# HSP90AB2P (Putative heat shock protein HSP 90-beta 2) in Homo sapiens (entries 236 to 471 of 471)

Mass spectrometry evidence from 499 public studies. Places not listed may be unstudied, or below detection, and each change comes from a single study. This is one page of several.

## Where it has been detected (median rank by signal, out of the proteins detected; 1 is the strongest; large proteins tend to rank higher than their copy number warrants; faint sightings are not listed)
carotid artery: rank 780 of 2200 (1 study)
thyroid: rank 730 of 1900 (2 studies, 380 to 1100)
UPMM3 cells: rank 960 of 3200 (1 study)
ventricular zone: rank 860 of 2600 (1 study)
low-density neutrophils: rank 980 of 3200 (1 study)
macrophages: rank 1100 of 3900 (1 study)
liver: rank 1200 of 4800 (8 studies, middle half 1100 to 1500)
ovarian tumor: rank 1600 of 8100 (2 studies, 160 to 3000)
liver sinusoidal endothelial cells: rank 1400 of 6800 (1 study)
CD34+ bone marrow cells: rank 1100 of 4100 (1 study)
colon goblet cells: rank 1400 of 6800 (1 study)
colorectal tumor: rank 1300 of 5100 (4 studies, 66 to 1700)
bone marrow mesenchymal stem cells: rank 740 of 1700 (1 study)
kidney organoids: rank 1100 of 4200 (1 study)
muscle-tendon tissue: rank 980 of 3000 (1 study)
NT2 cells: rank 850 of 2200 (1 study)
peripheral blood AML blasts: rank 1400 of 5500 (1 study)
monocyte-derived dendritic cells: rank 860 of 2100 (1 study)
AMO-1 cells: rank 960 of 2600 (1 study)
colon mucosa: rank 1100 of 3100 (2 studies, 1000 to 1100)
HSMM-C3 cells: rank 1200 of 4100 (1 study)
spinal cord: rank 570 of 820 (1 study)
kidney: rank 870 of 1900 (3 studies, 430 to 1600)
myoblasts (Homo sapiens with Zika virus): rank 1200 of 3300 (1 study)
RH36 cells: rank 1300 of 4300 (1 study)
colorectal cancer organoids: rank 1600 of 6400 (1 study)
transplanted colon organoids: rank 1400 of 4700 (1 study)
heart left ventricle: rank 1200 of 3100 (3 studies, 950 to 1500)
NCI-H1975 cells: rank 1900 of 7900 (1 study)
bronchoalveolar lavage fluid: rank 780 of 1400 (2 studies, 570 to 1000)
HFE145 cells: rank 1000 of 2400 (1 study)
SNU-387 cells: rank 1700 of 6300 (2 studies, 220 to 3200)
conventional CD4+ T cells: rank 1200 of 3000 (1 study)
melanoma tumor: rank 1100 of 2700 (1 study)
AML blasts: rank 1600 of 5000 (1 study)
meninges: rank 1100 of 2400 (1 study)
glioblastoma stem cells: rank 1100 of 2500 (1 study)
Huh7 cells (Homo sapiens with Severe acute respiratory syndrome coronavirus 2): rank 1400 of 4200 (1 study)
hepatic stellate cells: rank 1800 of 6400 (1 study)
MKN45 cells: rank 1100 of 2400 (1 study)
92-1 cells: rank 1200 of 2900 (1 study)
patient-derived tumoroids: rank 1800 of 6600 (1 study)
left atrial appendage: rank 1100 of 2200 (1 study)
UPMM2 cells: rank 1300 of 3000 (1 study)
teratoma: rank 1400 of 3400 (1 study)
ACH-3P cells: rank 1200 of 2600 (1 study)
BT-20 cells: rank 1500 of 4000 (1 study)
prostate: rank 980 of 1600 (2 studies, 300 to 1700)
lymph node: rank 1100 of 2000 (1 study)
monocytes: rank 1500 of 3900 (1 study)
decidua: rank 1100 of 1900 (1 study)
UPMD2 cells: rank 1400 of 3200 (1 study)
PC-3 and PC-3M cells: rank 1300 of 2600 (1 study)
MD55A3 cells: rank 2200 of 7700 (1 study)
white matter: rank 1100 of 2000 (2 studies, 630 to 1600)
esophagus: rank 1200 of 2000 (2 studies, 940 to 1400)
HK-2 cells (Homo sapiens with Severe acute respiratory syndrome coronavirus 2): rank 1700 of 4300 (1 study)
NUGC-4 cells: rank 1300 of 2300 (1 study)
retinal pigment epithelium: rank 2300 of 7100 (1 study)
testis: rank 1200 of 2000 (1 study)
regulatory T cells: rank 1500 of 3100 (1 study)
cortical plate: rank 1400 of 2600 (1 study)
GAMG cells: rank 2300 of 7000 (2 studies, 710 to 3900)
IMR-90 cells: rank 2400 of 7500 (1 study)
liver metastasis: rank 2300 of 7000 (1 study)
OVCAR-8 cells: rank 1800 of 4400 (2 studies, 510 to 3200)
NCI-H1568 cells: rank 2400 of 7200 (1 study)
pancreas: rank 1500 of 2600 (3 studies, 780 to 1500)
MKN cells: rank 1400 of 2200 (1 study)
breast cell lines: rank 1400 of 2300 (1 study)
adrenal gland: rank 2500 of 6900 (2 studies, 950 to 4000)
CD3+ T cells: rank 1600 of 3100 (1 study)
mesenchymal stem cells: rank 2600 of 7500 (1 study)
LNCaP cells: rank 2400 of 6400 (2 studies, 630 to 4200)
SK-N-BE(2) cells: rank 2300 of 5700 (2 studies, 420 to 4100)
A673 cells: rank 2300 of 5900 (2 studies, 350 to 4300)
bone marrow leukemic blasts: rank 1500 of 2200 (1 study)
A549-hACE2 cells (Homo sapiens with Severe acute respiratory syndrome coronavirus 2): rank 2700 of 6700 (1 study)
pancreatic tumor: rank 1700 of 2600 (1 study)
SK-MEL-2 cells: rank 2900 of 8000 (1 study)
HLE-B3 cells: rank 2300 of 4600 (1 study)
hepatocytes: rank 2400 of 5100 (1 study)
A549-hACE2 cells: rank 2800 of 6700 (1 study)
LPS141 cells: rank 3100 of 8200 (1 study)
MV4-11 cells: rank 2800 of 6700 (3 studies, 1000 to 3400)
KM12L4a cells: rank 2600 of 5600 (1 study)
OCI-Ly1 cells: rank 3100 of 7900 (1 study)
glioma stem cells: rank 3300 of 8500 (2 studies, 480 to 6100)
MM.1S cells: rank 2700 of 5600 (4 studies, 940 to 2900)
SK-MEL-147 cells: rank 3300 of 8000 (1 study)
substantia nigra: rank 2600 of 5000 (2 studies, 2400 to 2900)
DAOY cells: rank 3200 of 7000 (1 study)
JJN-3 cells: rank 3900 of 8400 (1 study)
frontal cortex: rank 2800 of 4100 (1 study)
gingival fibroblasts (Homo sapiens with Human alphaherpesvirus 1): rank 3500 of 5200 (1 study)
blood neutrophils: rank 3500 of 5000 (1 study)
MCF7 and T47D cells: rank 4300 of 7400 (1 study)
kidney tubular epithelial cells: rank 4800 of 9200 (1 study)
ovarian clear cell carcinoma cells: rank 4100 of 6100 (1 study)
BLM cells: rank 4800 of 7700 (1 study)
LM2 cells: rank 5200 of 7400 (1 study)
NCI-H929 cells: rank 5600 of 8500 (1 study)

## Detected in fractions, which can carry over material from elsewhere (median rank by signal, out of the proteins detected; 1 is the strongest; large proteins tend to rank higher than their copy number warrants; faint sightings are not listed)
naive pluripotent stem cells, chromatin: rank 110 of 5600 (1 study)
Caco-2 cells, culture medium: rank 70 of 2000 (1 study)
16HBE14o- cells, microvesicles: rank 100 of 3800 (1 study)
H69AR cells, membranes: rank 55 of 830 (1 study)
apoptotic bodies, extracellular vesicles: rank 120 of 2200 (1 study)
virions (Zaire ebolavirus with Homo sapiens): rank 160 of 3300 (1 study)
16HBE14o- cells, microvesicles (Homo sapiens with Mycobacteroides abscessus): rank 200 of 4500 (1 study)
HEK293 cells, cytosol: rank 190 of 3500 (1 study)
nasal epithelial cells, mucus: rank 210 of 4000 (1 study)
SU-DHL-5 cells, chromatin: rank 210 of 3400 (1 study)
HCT116 cells, culture medium: rank 180 of 2400 (2 studies, 110 to 250)
bronchial epithelial cells, mucus: rank 230 of 4000 (1 study)
Jurkat cells, extracellular vesicles: rank 170 of 1600 (1 study)
HEK293 cells, nucleoplasm: rank 290 of 4000 (1 study)
MIA PaCa-2 cells, culture medium: rank 240 of 2500 (1 study)
fibroblasts, virions (human cytomegalovirus with Homo sapiens): rank 110 of 400 (1 study)
RKO cells, culture medium: rank 280 of 2200 (1 study)
A3.01 cells, extracellular vesicles: rank 170 of 770 (1 study)
AC16 cells, extracellular vesicles: rank 280 of 2000 (1 study)
HL-60 cells, SMA-resistant membranes: rank 240 of 1400 (1 study)
HEK293 cells, soluble fraction: rank 430 of 4200 (1 study)
HEK293T cells, FUS droplets: rank 320 of 2400 (1 study)
KG-1a cells, SMA-resistant membranes: rank 350 of 2700 (1 study)
ARH-77 cells, cell surface: rank 340 of 2500 (1 study)
THP-1 cells, culture medium: rank 310 of 2000 (1 study)
K562 cells, SMA-resistant membranes: rank 190 of 710 (1 study)
MDA-MB-231 cells, extracellular vesicles: rank 330 of 2000 (2 studies, 220 to 440)
rhabdomyosarcoma cells, membranes: rank 500 of 4500 (1 study)
MCF-7 cells, extracellular vesicles: rank 390 of 2300 (2 studies, 310 to 460)
BV-173 cells, cell surface: rank 410 of 2500 (1 study)
HNSCC cell lines, culture medium: rank 450 of 3000 (1 study)
MDA-MB-231 cells, nucleus: rank 580 of 4600 (1 study)
MRC-5 cells, membranes: rank 250 of 870 (1 study)
COLO 205 cells, culture medium: rank 410 of 2200 (1 study)
A431 cells, culture medium: rank 300 of 1100 (1 study)
pancreatic ductal adenocarcinoma cells, secretome: rank 500 of 3100 (1 study)
cerebral cortex, insoluble fraction: rank 320 of 1200 (1 study)
C91/PL cells, virions (Homo sapiens with Human T-lymphotropic virus 1): rank 440 of 2100 (1 study)
Jurkat cells, SMA-resistant membranes: rank 380 of 1500 (1 study)
HCT116 cells, extracellular vesicles: rank 440 of 1800 (1 study)
L363 cells, cell surface: rank 590 of 3000 (1 study)
HEK293T cells, extracellular vesicles: rank 550 of 2100 (1 study)
MDA-MB-231 cells, culture medium: rank 640 of 2700 (1 study)
AMO-1 cells, cell surface: rank 610 of 2400 (2 studies, 460 to 750)
LAPC-4 cells, extracellular vesicles: rank 940 of 5600 (1 study)
MDA-MB-468 cells, culture medium: rank 620 of 2400 (1 study)
MDA-MB-231 cells, cytosol: rank 820 of 4200 (1 study)
myoblasts, membranes: rank 700 of 3000 (1 study)
SH-SY5Y cells, cell surface: rank 620 of 2300 (1 study)
KE-37 cells, centrosomes: rank 750 of 3000 (1 study)
SW480 cells, culture medium: rank 840 of 3700 (2 studies, 600 to 1100)
RS4;11 cells, cell surface: rank 710 of 2400 (1 study)
SHEP21N cells, membranes: rank 930 of 3200 (1 study)
U2OS cells, mitochondria-enriched membranes: rank 1200 of 3900 (1 study)
glioblastoma cells, mitochondria-associated membranes: rank 1600 of 7500 (1 study)
HEK293 cells, chromatin: rank 1300 of 4500 (1 study)
IMR-90 cells, soluble fraction: rank 1600 of 7100 (1 study)
IMR-90 cells, insoluble fraction: rank 1900 of 7300 (1 study)

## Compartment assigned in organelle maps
cytosol: HEK293 cells, HaCaT cells

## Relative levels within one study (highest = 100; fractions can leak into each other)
A431 cells 100, K562 cells 68, MCF7 cells 22, NCI-H2030 cells 21, down to BLM cells 3
NCI-H23 cells culture medium 100, NCI-H1975 cells culture medium 87, NCI-H1437 cells culture medium 42
GIN8 cells membranes 100, astrocytes membranes 66
PANC-1 cells 100, PANC-1 and stellate cell co-culture 59
PANC-1 and stellate cell co-culture 100, PANC-1 cells 99
fractions of neural stem cells: cytosol 100, whole 96, nucleus 25

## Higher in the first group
vemurafenib (24 h) vs untreated, in human A375 melanoma cells: 1.5x (n=3)
24 h after BCR stimulation vs before stimulation, in primary chronic lymphocytic leukemia B cells from peripheral blood of patients, cultured ex vivo: 2x (n=6)
48 h after BCR stimulation vs before stimulation, in primary chronic lymphocytic leukemia B cells from peripheral blood of patients, cultured ex vivo: 2.4x (n=6)
96 h after BCR stimulation vs before stimulation, in primary chronic lymphocytic leukemia B cells from peripheral blood of patients, cultured ex vivo: 3.2x (n=6)
colorectal cancer tumor vs adjacent normal tissue, in colon tissue from colorectal cancer patients: 1.6x (n=45)
toxic epidermal necrolysis vs healthy skin, in pan-cytokeratin-positive keratinocytes laser-microdissected from FFPE skin biopsies of people: 1.9x (n=5)
invasive carcinoma vs FOXJ1-negative epithelium, in laser-microdissected epithelial cells from human fallopian tube lesions and high-grade serous carcinoma: 1.9x (n=6)
USP18 knockout vs wild type, both treated with IFN, in human HAP1 cells: 1.7x (n=3)
IFNα2a vs untreated, in USP18 knockout, in human HAP1 cells: 1.6x (n=3)
MG132 vs DMSO in complete medium, in human HEK293T cells: 1.9x (n=4)
MG132 vs DMSO in cysteine-free medium, in human HEK293T cells: 3.1x (n=4)
day 34 vs day 22 of differentiation, in kidney organoids differentiated from human induced pluripotent stem cells: 2.1x (n=3)
lung tumor vs normal tumor-adjacent tissue, in lung tissue of non-small cell lung cancer patients: 2x (n=25)
12 h after enzymatic dissociation vs undissociated monolayer, in human induced pluripotent stem cell-derived retinal pigment epithelium monolayers: 1.6x (n=3)
48 h after enzymatic dissociation vs undissociated monolayer, in human induced pluripotent stem cell-derived retinal pigment epithelium monolayers: 1.9x (n=3)

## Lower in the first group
osteogenic induction for 14 days vs growth medium (day 0), mock control cells, in human ASC/TERT1 adipose-derived mesenchymal stem cells carrying an empty vector: 3.8x (n=3)
cortical organoids (IDMA medium) vs undifferentiated iPSCs, in 10-week cortical organoids differentiated from human induced pluripotent stem cells vs human induced pluripotent stem cells (UCLiOO017-A-1 line): 1.9x (n=3)
HSV-1 infection 48 h vs 0 h, in human gingival fibroblasts cultured in vitro: 1.8x (n=3)
5 µM FRB44 vs untreated, in patient-derived GNS166 glioma stem cells cultured as adherent neural stem cell cultures: 1.8x (n=4)
V8 protease (24 h) vs vehicle control, in culture medium of human HaCaT keratinocytes: 1.8x (n=5)
CSC-enriched spheroids in serum-free 3D culture vs adherent parental cells in serum-containing medium, in human HCT116 colorectal cancer cells: 3x (n=3)
MRPS27 knockout vs wild type, in human HEK293 cells: 1.6x (n=4)
day 17 of differentiation vs day 0, in human induced pluripotent stem cells differentiated into keratinocytes in culture: 2.4x (n=5)
day 4 of differentiation vs day 0 iPSCs, in human Ff-I01 iPSCs differentiated into hepatocyte-like cells in 2D culture: 1.5x (n=2)
day 7 of differentiation vs day 0 iPSCs, in human Ff-I01 iPSCs differentiated into hepatocyte-like cells in 2D culture: 2.5x (n=3)
day 9 of differentiation vs day 0 iPSCs, in human Ff-I01 iPSCs differentiated into hepatocyte-like cells in 2D culture: 2.5x (n=3)
day 11 of differentiation vs day 0 iPSCs, in human Ff-I01 iPSCs differentiated into hepatocyte-like cells in 2D culture: 2.8x (n=3); this study has 3 more such comparisons
PMA vs untreated, in SNORD91A-inactivated cells, in human K562 cells with SNORD91A gene inactivated: 1.5x (n=4)
HSP90beta knockout vs empty vector, in human K562 cells: quantified only in Empty vector (n=5)
actinomycin D (18 h) vs untreated, in human MDA-MB-231 breast cancer cells: 1.8x (n=5)
palbociclib 6 days vs 2 days, in human RPE1 cells arrested in G1 with palbociclib: 1.4x (n=3)
10 µM TBBPA vs DMSO (4 days), in in vitro differentiated human SGBS adipocytes: 1.7x (n=4)
10 µM TBBPA vs DMSO (8 days), in in vitro differentiated human SGBS adipocytes: 1.7x (n=4)
10 µM TCBPA vs DMSO (8 days), in in vitro differentiated human SGBS adipocytes: 1.6x (n=4)
10 µM TCBPS vs DMSO (8 days), in in vitro differentiated human SGBS adipocytes: 1.6x (n=4)
differentiated vs undifferentiated, wild type, in human SH-SY5Y neuroblastoma cells: 1.6x (n=3)
8 days vs 0 min of differentiation, in human pluripotent stem cells differentiating into cerebral organoids: 1.3x (n=4)
DOT1L inhibitor plus EZH2 inhibitor vs DMSO, in human SU-DHL-6 diffuse large B cell lymphoma cells: 1.8x (n=4)
FB23-2 (8 µM, 24 h) vs DMSO, in patient-derived SU-DIPGXIII diffuse midline glioma cells: 2.3x (n=3)
2% DMSO vs N2B27 medium without DMSO, in human naive pluripotent stem cells differentiated in 2D culture toward trophectoderm: 2x

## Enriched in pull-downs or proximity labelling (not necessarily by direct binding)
mEGFP-STXBP5 VAMP-like domain pull-down vs mEGFP alone, in GFP-nanobody pull-downs from human endothelial cells expressing mEGFP-tagged proteins: quantified only in VLD pull-down (n=3)
TurboID-PARP7 pull-down vs parental cells without TurboID, in streptavidin pull-downs of biotinylated proteins from human HAP1 cells: 5.6x (n=3)
anti-Protrudin immunoprecipitation vs no-antibody control, in immunoprecipitates from DSP-crosslinked human HCT116 cells: 7.8x (n=3)
FLAG-HCK pull-down vs empty vector pull-down, in anti-FLAG pull-downs from human HCT116 cells: 3.8x (n=6)
hydroxylamine-treated (S-palmitoylated protein enrichment) vs no hydroxylamine control, in acyl-biotin exchange streptavidin pull-downs from human HEK293 cells: quantified only in hydroxylamine (n=4)
BBS6-GFP pull-down vs GFP alone, in anti-GFP pull-downs from human HEK293T cells transfected with GFP constructs: 7.5x (n=4)
FLAG-HCK pull-down vs empty vector pull-down, in anti-FLAG pull-downs from human HKE3 cells: 6.1x (n=6)
IRE1β-TurboID vs V5-TurboID control, both with tunicamycin, in streptavidin pull-downs of biotinylated proteins from human HMC-1.2 mast cell leukemia cells expressing IRE1β-TurboID vs streptavidin pull-downs of biotinylated proteins from human HMC-1.2 mast cell leukemia cells expressing V5-TurboID: 4.9x (n=3)
POU5F1B-HA pull-down vs GFP control, in anti-HA pull-downs from human HT29 colorectal cancer cells with doxycycline-induced transgene: 2.3x (n=3)
Flag-UBL3 pull-down vs Flag-UBL3 C113/114A mutant pull-down, in anti-FLAG pull-downs from human MDA-MB-231 cells: 5.4x (n=3)
DeltaPX-Tks5-BirA* pull-down vs BirA* alone pull-down, in avidin pull-downs of biotinylated proteins from human MDA-MB-231 breast cancer cells stably expressing BirA* fusions, grown on gelatin with biotin: 2.1x (n=2)
surface biotinylation pull-down vs non-biotinylated control, in KMT2A-rearranged B-cell precursor acute lymphoblastic leukemia patient-derived xenograft cells isolated from spleens of NSG mice: 4.5x (n=11)
GFP-WDR34 wild type pull-down vs GFP alone, in GFP-trap pull-downs from human RPE1 WDR34-knockout cells stably expressing GFP-tagged proteins, after DSP cross-linking: 3x (n=3)
vIRF1 AAA mutant pull-down vs GFP pull-down, in anti-Strep pull-downs from KSHV-infected human TREx-BCBL1-RTA cells expressing strep-tagged proteins: quantified only in vIRF1 AAA (n=2)
Myc-PKC alpha wild-type pull-down vs empty vector pull-down, in anti-Myc pull-downs from human U87MG glioblastoma cells transfected with Myc-tagged PKC alpha constructs: quantified only in PKCa WT (n=3)
Myc-PKC alpha D463H pull-down vs empty vector pull-down, in anti-Myc pull-downs from human U87MG glioblastoma cells transfected with Myc-tagged PKC alpha constructs: quantified only in PKCa D463H (n=3)

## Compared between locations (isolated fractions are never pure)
nucleus vs cytoplasm in mock-infected cells, in Homo sapiens cultured cells: 20x lower (n=4)
fibroblasts vs embryonic stem cells, in Homo sapiens: 3.1x lower (n=3)
red HAVOC partition vs bulk section, in FFPE IDH-wild-type glioblastoma tissue sections: 1.7x higher (n=3)
HCT116 vs HCT15 cells, both with BSA vehicle, in Homo sapiens: 1.6x higher (n=6)
nucleus vs whole cell input, in human neural stem cells: 3.6x lower (n=4)
nucleus vs cytosol, in human neural stem cells: 3.9x lower (n=4)
PC3 vs 22RV1 cells, both vehicle controls in full medium, in Homo sapiens: 2.4x higher (n=2)
small extracellular vesicles vs cell lysate, in human SW480 colorectal cancer cells: 2.9x lower (n=3)
large extracellular vesicles vs cell lysate, in human SW480 colorectal cancer cells: 2.9x lower (n=3)
small extracellular vesicles vs cell lysate, in human SW620 colorectal cancer cells: 2.3x lower (n=3)
large extracellular vesicles vs cell lysate, in human SW620 colorectal cancer cells: 1.5x lower (n=3)
extracellular vesicles vs whole cell lysate, in Homo sapiens trophectoderm stem cells: 5.3x higher (n=6)

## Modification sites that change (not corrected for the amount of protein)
S177 phosphorylation (Q58FF8): CRP-XL (10 µg/ml, 5 min) vs resting, in washed blood platelets from healthy adult volunteers: 1.7x lower (n=5)